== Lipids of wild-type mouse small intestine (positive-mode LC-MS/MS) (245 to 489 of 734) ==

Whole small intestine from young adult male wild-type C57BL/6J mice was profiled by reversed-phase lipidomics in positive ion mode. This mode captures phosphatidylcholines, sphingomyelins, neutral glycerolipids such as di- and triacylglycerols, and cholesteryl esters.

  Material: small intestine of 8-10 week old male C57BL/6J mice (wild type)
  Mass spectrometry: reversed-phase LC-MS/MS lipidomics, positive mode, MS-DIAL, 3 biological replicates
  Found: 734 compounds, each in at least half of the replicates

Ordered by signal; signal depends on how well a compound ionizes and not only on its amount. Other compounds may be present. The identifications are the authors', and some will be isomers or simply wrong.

  LPE O-18:0
  TG 16:0_18:1_20:1
  PC 38:5
  PC O-40:1
  PC 35:4
  TG 16:1_18:2_22:6
  SM 42:1;O2
  PC O-36:6
  PC O-40:6
  BMP 18:0_18:1
  PC O-40:4
  PC 42:3
  PC 40:4
  TG 16:1_18:2_18:2
  PC O-37:1
  PE O-40:5
  TG 15:0_18:1_18:2
  SM 35:1;O2
  HexCer 42:0;O3
  HexCer 18:1;O2/24:0;O
  PC 22:1_18:2
  PC O-36:0
  DG 18:2_20:4
  CL 36:4_38:5
  PI 36:5
  PC 33:0
  CAR 18:2
  TG 14:0_16:1_18:2
  LPE O-18:2
  PC 22:0_18:1
  PE 17:0_18:2
  DG 20:0_18:1
  PI 32:0
  HexCer 18:1;O2/16:0
  PC 34:0
  Cer 18:2;O2/24:1
  TG 18:1_18:2_20:5
  PE P-24:1/20:4
  LPC 20:1
  SM 36:2;O2
  LPC 22:6
  DG 16:1_18:2
  TG 16:0_18:0_20:1
  CL 36:3_36:3
  PE P-20:0/20:4
  DG 14:0_16:0
  PE P-16:0/20:5
  CoQ9
  PE P-18:1/18:2
  DG 18:1_20:4
  PE P-20:0/22:6
  PC 42:4
  PI 36:1
  LPE 22:6
  LPC O-16:0
  TG 17:1_18:1_18:2
  CE 20:4
  PE P-18:0/20:5
  PC 42:7
  TG 18:0_18:1_20:1
  NAE 17:1
  PC O-42:4
  DG O-22:0/18:1
  DG 14:0_18:2
  HexCer 18:1;O2/24:0
  DG 18:1_22:6
  PG 16:0_18:2
  PC 42:1
  PC 32:1
  CE 16:0
  SM 41:2;O3
  TG 18:1_22:1_18:2
  PC O-36:3
  SM 32:1;O2
  TG 16:0_18:0_18:0
  Cer 18:1;O2/18:0
  HexCer 41:2;O3
  PC 39:6
  PE P-18:0/18:2
  Cer 18:0;O2/24:1
  PE O-36:0
  PE P-18:1/20:3
  DG O-22:0/16:0
  PC 19:1_18:2
  PE P-18:0/22:4
  DG 18:2_20:5
  CE 22:6
  PE O-44:5
  TG 18:1_18:1_20:1
  LPC 19:0
  DG 17:0_18:2
  PE P-18:2/22:6
  PC 18:2_22:5
  TG 16:1_18:2_18:3
  PC O-36:2
  TG 14:0_16:0_16:1
  TG 18:0_18:1_22:6
  PC O-38:1
  PE 38:2
  PC O-40:5
  LPC 16:1
  PI 37:4
  Cer 18:0;O2/16:0
  PE P-18:0/18:1
  TG 16:1_17:1_18:2
  DG 18:0_22:6
  PS 36:3
  HexCer 20:1;O2/24:0;O
  PC 41:6
  DG O-22:0/18:2
  HexCer 18:0;O3/23:0;O
  TG 19:0_18:1_18:2
  PE O-42:5
  DG 22:0_18:1
  SM 40:4;O3
  DG 24:1_18:2
  TG 22:1_18:2_18:2
  CAR 14:0
  PC O-44:5
  LPE 18:3
  TG 18:1_18:1_22:5
  SM 37:1;O3
  PC 37:3
  PE 36:2
  PC 40:8
  CE 18:3
  PE 37:4
  Cer 18:2;O2/16:0
  PI 40:5
  TG 18:0_17:1_18:1
  DG O-22:1/18:2
  TG 18:1_18:1_22:1
  PC 42:5
  SM 38:2;O2
  SM 42:1;O3
  PC O-32:3
  PE O-18:0_18:2
  PC 17:0_22:6
  PC O-44:4
  PE 37:2
  PC 19:0_21:2
  LPE 17:0
  PC 34:3
  PC 42:6
  TG 18:1_18:2_20:2
  CL 36:3_38:6
  TG 15:0_16:0_18:0
  SM 40:2;O2
  DG O-20:0/22:5
  BMP 18:1_22:6
  TG 12:0_16:0_18:2
  DG 18:2_18:3
  PI 34:0
  PE 38:7
  TG 15:0_16:0_18:1
  PC O-42:1
  DG O-16:0/18:1
  PC 37:2
  PE P-24:2/18:2
  LPC 15:0
  PE P-18:0/24:4
  TG 16:0_17:0_18:1
  PC O-40:9
  CL 36:3_38:4
  DG 18:2_20:2
  BMP 22:5_22:6
  HexCer 44:0;O4
  DG 18:1_24:1
  CE 16:1
  PE 38:4
  DG 18:0_20:5
  PE 38:1
  DG 19:0_18:1
  LPC 20:0
  PE 18:1_20:1
  CAR 20:4
  PS 38:5
  PS 34:1
  PC 44:3
  LPC 24:0
  LPE O-20:1
  TG 18:1_19:1_18:2
  PC O-42:3
  DG O-16:0_16:0
  Cer 18:1;O2/24:0;O
  PC O-42:5
  TG 17:1_18:2_18:2
  TG 20:1_18:2_22:6
  DG O-24:0/16:0
  PE O-38:0
  DG 14:0_16:1
  PI 35:2
  DG 15:0_18:2
  PI-Cer 34:0;O3
  PC O-34:5
  SM 36:0;O2
  CE 18:0
  PS 34:2
  PE 36:1
  HexCer 18:0;O3/25:0;O
  CE 20:5
  Cer 18:1;O2/20:0
  PC O-38:2
  PC 40:5
  DG O-16:0/22:6
  CAR 20:1
  SM 44:2;O2
  LPC 20:2
  SM 41:0;O2
  TG O-18:0_18:1_18:1
  PI 40:4
  SM 17:1;O2/22:0
  PC O-39:1
  PC O-44:1
  PC 36:0
  PE P-20:0/20:5
  LPC O-18:1
  LPC 20:3
  TG 18:0_18:0_21:2
  PE 42:2
  PC 33:2
  PI 35:0
  TG 18:1_20:5_20:5
  DG 18:1_20:3
  TG 16:0_18:4_20:4
  PS 36:1
  PE P-22:0/22:6
  HexCer 39:1;O4
  PE 39:4
  PE 40:2
  PC O-36:1
  TG 15:0_16:0_16:0
  TG 18:0_18:1_22:5
  PC 40:0
  DG O-19:1/22:1
  DG 16:0_22:0
  PC O-30:0
  SM 42:3;O2
  DG 18:2_22:5
  TG 16:0_22:6_22:6
  PC O-44:6
  PC O-38:9
  LPE 20:1
  TG 18:2_18:2_18:4
  TG 20:4_20:4_22:6